Title: Caveolae-associated protein 2 (Cavin2) in Mus musculus (entries 1 to 177 of 354)

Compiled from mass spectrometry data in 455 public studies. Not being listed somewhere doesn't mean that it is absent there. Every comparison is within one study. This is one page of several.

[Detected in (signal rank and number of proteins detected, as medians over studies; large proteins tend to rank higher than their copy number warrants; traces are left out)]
• gonadal adipose tissue [rank 31 of 6400 (1 study)]
• visceral adipose tissue [rank 38 of 6300 (2 studies, 31 to 44)]
• subcutaneous adipose tissue [rank 48 of 6200 (2 studies, 43 to 54)]
• lung [rank 58 of 5400 (20 studies, middle half 40 to 160)]
• epididymal white adipose tissue [rank 65 of 4800 (5 studies, 15 to 260)]
• liver sinusoidal endothelial cells [rank 76 of 6500 (1 study)]
• gonadal white adipocytes [rank 86 of 7600 (1 study)]
• skeletal muscle endothelial cells [rank 30 of 810 (1 study)]
• ileum (Mus musculus with Schistosoma mansoni) [rank 38 of 1100 (1 study)]
• glomerular endothelial cells [rank 79 of 4000 (1 study)]
• lung endothelial cells [rank 38 of 900 (1 study)]
• subcutaneous white adipose tissue [rank 120 of 6100 (3 studies, 49 to 240)]
• heart endothelial cells [rank 49 of 820 (1 study)]
• kidney glomerulus [rank 210 of 8800 (1 study)]
• adipose tissue [rank 190 of 6500 (1 study)]
• liver endothelial cells [rank 180 of 4100 (1 study)]
• glomeruli [rank 280 of 9700 (1 study)]
• gonadal white adipose tissue [rank 110 of 1000 (1 study)]
• rod photoreceptors [rank 120 of 1100 (1 study)]
• brown adipose tissue [rank 240 of 4300 (11 studies, middle half 200 to 270)]
• CLU177 cells [rank 250 of 4100 (1 study)]
• tenocytes [rank 320 of 6200 (1 study)]
• tendon [rank 250 of 3600 (1 study)]
• brain endothelial cells [rank 260 of 3100 (7 studies, 110 to 270)]
• thoracic aorta [rank 310 of 4400 (2 studies, 180 to 450)]
• bEnd.3 cells [rank 380 of 5300 (2 studies, 350 to 400)]
• large intestine [rank 440 of 7300 (1 study)]
• intestinal smooth muscle [rank 160 of 960 (1 study)]
• diaphragm [rank 410 of 6100 (1 study)]
• left atrium [rank 390 of 5300 (2 studies, 200 to 580)]
• muscle-tendon junction [rank 320 of 3400 (1 study)]
• forebrain [rank 480 of 7600 (1 study)]
• ML-1 cells [rank 480 of 7000 (1 study)]
• mammary xenograft tumor (Homo sapiens with Mus musculus) [rank 520 of 8100 (1 study)]
• middle cerebral artery [rank 190 of 1100 (1 study)]
• heart [rank 350 of 3400 (37 studies, middle half 280 to 420)]
• heart left ventricle [rank 310 of 2500 (8 studies, middle half 280 to 340)]
• right atrium [rank 490 of 5500 (2 studies, 220 to 750)]
• soleus muscle [rank 450 of 4200 (7 studies, 290 to 750)]
• small mesenteric artery [rank 230 of 1100 (1 study)]
• skin fibroblasts [rank 520 of 5400 (1 study)]
• aortic arch [rank 320 of 1900 (2 studies, 280 to 350)]
• Pfa1 cells [rank 480 of 4100 (1 study)]
• pancreatic cancer cells [rank 630 of 7100 (1 study)]
• sciatic nerve [rank 560 of 5500 (6 studies, 270 to 1300)]
• intestine [rank 660 of 7600 (3 studies, 570 to 850)]
• lung fibroblasts [rank 640 of 7100 (1 study)]
• heart infarct border zone [rank 420 of 2900 (1 study)]
• KP-1 cells [rank 470 of 3600 (1 study)]
• left ventricle [rank 540 of 4700 (6 studies, 310 to 1500)]
• stomach [rank 700 of 7700 (3 studies, 560 to 960)]
• peripheral nerve [rank 440 of 2900 (1 study)]
• aorta [rank 440 of 2800 (6 studies, 320 to 530)]
• skeletal muscle [rank 470 of 3200 (17 studies, middle half 420 to 720)]
• muscle stem cells [rank 650 of 5900 (2 studies, 64 to 1200)]
• lung tumor [rank 600 of 5000 (2 studies, 71 to 1100)]
• glomerulus [rank 560 of 4200 (5 studies, 360 to 850)]
• lung neutrophils [rank 530 of 3800 (1 study)]
• muscle [rank 410 of 2200 (2 studies, 290 to 520)]
• pancreas [rank 750 of 7000 (3 studies, 250 to 1300)]
• right ventricle [rank 620 of 4800 (4 studies, 330 to 1400)]
• cardiomyocytes [rank 400 of 1800 (3 studies, 370 to 410)]
• superior mesenteric artery [rank 470 of 2400 (1 study)]
• cardiac outflow tract [rank 760 of 6200 (1 study)]
• spleen [rank 850 of 7800 (8 studies, middle half 640 to 1000)]
• back skin dermis [rank 420 of 1900 (1 study)]
• aortic root [rank 480 of 2400 (1 study)]
• ear dermis [rank 430 of 2000 (1 study)]
• jejunum [rank 740 of 5400 (3 studies, 420 to 2000)]
• Hepa 1-6 cells [rank 890 of 7800 (1 study)]
• extensor digitorum longus muscle [rank 590 of 3400 (2 studies, 500 to 670)]
• trachea [rank 360 of 1300 (1 study)]
• ileum [rank 620 of 3600 (2 studies, 370 to 870)]
• circle of Willis [rank 660 of 4000 (1 study)]
• calvarial osteoblasts [rank 730 of 4800 (1 study)]
• cecum [rank 680 of 4200 (1 study)]
• nucleus pulposus [rank 690 of 4300 (1 study)]
• type II pneumocytes [rank 430 of 1600 (1 study)]
• bone marrow [rank 950 of 7600 (2 studies, 530 to 1400)]
• embryonic fibroblasts [rank 780 of 5000 (25 studies, middle half 440 to 1000)]
• tibialis anterior muscle [rank 500 of 1900 (4 studies, 390 to 730)]
• liver-recruited macrophages [rank 780 of 4600 (1 study)]
• NIH-3T3 cells [rank 780 of 4600 (8 studies, middle half 490 to 930)]
• MEF cells [rank 830 of 5100 (1 study)]
• intestinal crypt (Paneth cell-enriched) [rank 380 of 1000 (1 study)]
• distal colon [rank 920 of 6000 (1 study)]
• flexor digitorum brevis muscle [rank 490 of 1700 (1 study)]
• pericytes [rank 900 of 5000 (1 study)]
• cerebral microvessels [rank 620 of 2300 (1 study)]
• dorsal root ganglion [rank 1100 of 7900 (3 studies, 560 to 1300)]
• proximal colon [rank 1000 of 5900 (1 study)]
• blood myeloid cells [rank 1000 of 6000 (1 study)]
• CT26 cells [rank 610 of 2100 (1 study)]
• TtT/GF cells [rank 590 of 2000 (1 study)]
• colon [rank 810 of 3400 (11 studies, middle half 580 to 1100)]
• lung adenocarcinoma cells [rank 1100 of 5500 (1 study)]
• KPK cells [rank 870 of 3700 (1 study)]
• lymph node fibroblastic reticular cells [rank 770 of 2800 (1 study)]
• triceps brachii muscle [rank 660 of 2000 (1 study)]
• LLC cells [rank 1100 of 5500 (1 study)]
• gastrocnemius muscle [rank 840 of 3100 (6 studies, 450 to 1200)]
• Neuro-2a cells [rank 1100 of 5200 (4 studies, 680 to 3000)]
• small intestine [rank 1200 of 6000 (2 studies, 510 to 1900)]
• rectus femoris muscle [rank 820 of 2700 (1 study)]
• back skin [rank 970 of 3600 (1 study)]
• alveolar type 2 cells [rank 1000 of 3700 (1 study)]
• muscle satellite cells [rank 910 of 2700 (1 study)]
• paw skin [rank 1500 of 6900 (2 studies, 1200 to 1700)]
• quadriceps muscle [rank 990 of 3100 (3 studies, 410 to 1100)]
• intestinal crypts [rank 1100 of 3800 (2 studies, 110 to 2100)]
• AML12 cells [rank 1200 of 4100 (3 studies, 850 to 1300)]
• primary myoblasts [rank 1300 of 5000 (2 studies, 1100 to 1600)]
• cortical astrocytes [rank 1500 of 6500 (1 study)]
• ovary [rank 1600 of 6900 (2 studies, 1500 to 1700)]
• RIL-175 cells [rank 850 of 1900 (1 study)]
• skeletal muscle fibers [rank 790 of 1700 (2 studies, 750 to 840)]
• sublingual gland [rank 1200 of 3900 (1 study)]
• blood plasma [rank 620 of 960 (1 study)]
• cortical projection neurons [rank 770 of 1400 (1 study)]
• Pfa1 embryonic fibroblasts [rank 900 of 1900 (1 study)]
• C2C12 myoblasts [rank 850 of 1700 (1 study)]
• bone marrow inflammatory monocytes [rank 1700 of 6700 (1 study)]
• fetal liver HSPCs [rank 1300 of 3800 (1 study)]
• forepaw [rank 1300 of 3500 (1 study)]
• submandibular gland [rank 1300 of 3900 (1 study)]
• skin [rank 1100 of 2600 (3 studies, 850 to 1600)]
• colon (Mus musculus with Citrobacter rodentium) [rank 1500 of 4700 (1 study)]
• prostate [rank 1200 of 3100 (2 studies, 1100 to 1300)]
• iKras PDAC cells [rank 1700 of 5100 (1 study)]
• 3T3-L1 adipocytes [rank 1300 of 3000 (1 study)]
• thymus [rank 2200 of 7900 (2 studies, 1700 to 2600)]
• small cell lung cancer cells [rank 1900 of 5700 (1 study)]
• pancreatic epithelial cells [rank 1900 of 5400 (1 study)]
• pancreatic cancer organoids [rank 1900 of 5100 (1 study)]
• kidney [rank 1900 of 5200 (23 studies, middle half 1500 to 2100)]
• kidney medullary cells [rank 1700 of 4200 (1 study)]
• podocytes [rank 2000 of 5500 (2 studies, 1900 to 2100)]
• mesangial cells [rank 1600 of 3500 (1 study)]
• fibroblasts [rank 2500 of 7900 (1 study)]
• kidney tubules [rank 2200 of 6100 (2 studies, 2200 to 2300)]
• liver [rank 2100 of 5200 (71 studies, middle half 1600 to 2500)]
• cortical GFP-negative cells [rank 1800 of 3900 (2 studies, 1200 to 2400)]
• hepatocytes [rank 2200 of 5300 (2 studies, 1400 to 3100)]
• mammary tumor cells [rank 1600 of 2700 (1 study)]
• microglia [rank 2300 of 5500 (4 studies, 1100 to 2800)]
• blood basophils [rank 1900 of 3700 (1 study)]
• C2C12 myotubes [rank 1900 of 3700 (4 studies, 1200 to 3800)]
• pancreatic islets [rank 2500 of 5900 (3 studies, 1200 to 4100)]
• neuroblastoma tumor [rank 3000 of 8200 (2 studies, 2100 to 3800)]
• testis [rank 3000 of 7800 (4 studies, 2500 to 3400)]
• cerebellum [rank 2800 of 6600 (3 studies, 2500 to 4500)]
• hepatoma cells [rank 3300 of 8600 (1 study)]
• B16-F10 cells [rank 3200 of 7400 (1 study)]
• retina [rank 3000 of 6100 (2 studies, 2800 to 3100)]
• forearm bone [rank 3200 of 6400 (1 study)]
• sperm [rank 2800 of 4600 (2 studies, 2600 to 2900)]
• NSC-34 cells [rank 3300 of 6300 (1 study)]
• cerebral cortex [rank 3600 of 6600 (3 studies, 3600 to 3700)]
• spinal cord neural stem cells [rank 3300 of 5400 (1 study)]
• cultured microglia [rank 3700 of 7000 (1 study)]
• peritoneal exudate cells [rank 3100 of 4700 (1 study)]
• striatum [rank 4100 of 7800 (3 studies, 3600 to 5800)]
• astrocytes [rank 3700 of 6200 (1 study)]
• femur [rank 3800 of 6200 (1 study)]
• thalamus [rank 4500 of 8800 (1 study)]
• brain [rank 4000 of 6900 (12 studies, middle half 3600 to 4200)]
• prefrontal cortex [rank 3800 of 6200 (1 study)]
• blood progenitor cells [rank 4600 of 8300 (1 study)]
• splenic red pulp macrophages [rank 4000 of 6400 (1 study)]
• colon epithelial cells [rank 4400 of 7300 (2 studies, 3800 to 5000)]
• hippocampus [rank 4600 of 7300 (3 studies, 3400 to 5800)]
• hypothalamus [rank 4800 of 7100 (2 studies, 4700 to 4900)]

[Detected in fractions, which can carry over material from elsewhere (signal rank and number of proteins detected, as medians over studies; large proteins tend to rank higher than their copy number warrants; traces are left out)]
• lung, nuclear extract [rank 23 of 7400 (1 study)]
• lung, insoluble fraction [rank 35 of 2000 (1 study)]
• lung, soluble fraction [rank 36 of 1900 (1 study)]
• gonadal white adipocytes, culture medium [rank 97 of 6900 (1 study)]
• brain microvessels, microvascular fragments [rank 170 of 9100 (1 study)]